Saccharomyces cerevisiae CYC3, Holocytochrome-c synthase

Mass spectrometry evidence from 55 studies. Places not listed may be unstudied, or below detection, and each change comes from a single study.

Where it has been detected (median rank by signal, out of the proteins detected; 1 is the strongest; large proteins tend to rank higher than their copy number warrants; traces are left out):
* colonies  no. 1100 of 2500 (1 study)
* cultured cells  no. 1500 of 3500 (45 studies, middle half 1100 to 2000)

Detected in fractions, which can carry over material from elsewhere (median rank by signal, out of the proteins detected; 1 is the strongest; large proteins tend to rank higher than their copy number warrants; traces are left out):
* cultured cells, mitochondria  no. 320 of 2600 (7 studies, 170 to 570)

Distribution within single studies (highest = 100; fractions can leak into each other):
* fractions of cultured cells: 3,000 g pellet 100, 1,000 g pellet 81, 6,000 g pellet 20

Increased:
* rpn4 deletion vs wild type, both untreated — wild-type Saccharomyces cerevisiae cells grown in SCD medium — 2.6× (n=4)
* nitrogen limitation (C/N 30) vs carbon limitation — Saccharomyces cerevisiae chemostat cultures at dilution rate 0.2 per hour — 1.4× (n=2)
* nitrogen limitation (C/N 50) vs carbon limitation — Saccharomyces cerevisiae chemostat cultures at dilution rate 0.2 per hour — 1.4× (n=2)
* 2 h glycerol at 37°C vs glucose, wild type — Saccharomyces cerevisiae BY4741 cells — 1.7× (n=4)
* ethanol vs glucose as carbon source, wild type — Saccharomyces cerevisiae cells — 3.8× (n=4)
* oleate vs glucose as carbon source — whole cells of Saccharomyces cerevisiae strain BY4741 — 2.7× (n=4)

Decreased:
* 2 h recovery vs YPE growth, wild type — Saccharomyces cerevisiae cells — 1.8× (n=3)
* 5 h vs 0 h in sporulation medium — diploid SK1 budding yeast cells — 2.4× (n=3)
* 10 h vs 0 h in sporulation medium — diploid SK1 budding yeast cells — 4.1× (n=3)
* spe1 deletion vs wild type, both under 6 h nitrogen starvation — Saccharomyces cerevisiae BY4741 yeast cells — quantified only in wild type (n=4)

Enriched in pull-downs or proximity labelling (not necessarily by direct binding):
* Phb1-ALFA pull-down vs untagged wild type, both treated with DSG — anti-ALFA pull-downs from isolated mitochondria of Saccharomyces cerevisiae W303 strains — 10× (n=5)
* DestniID-Odc1 proximity labeling vs empty-vector control — streptavidin pull-downs of desthiobiotin-labeled proteins from Saccharomyces cerevisiae cells — 2.6× (n=3)

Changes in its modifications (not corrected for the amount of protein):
* S80 phosphorylation (P06182): nocodazole mitotic arrest (90 min) vs early S-phase (30 min) after release from G1 — W303 Saccharomyces cerevisiae cells synchronized in G1 with alpha factor and released — 1.7× lower (n=3)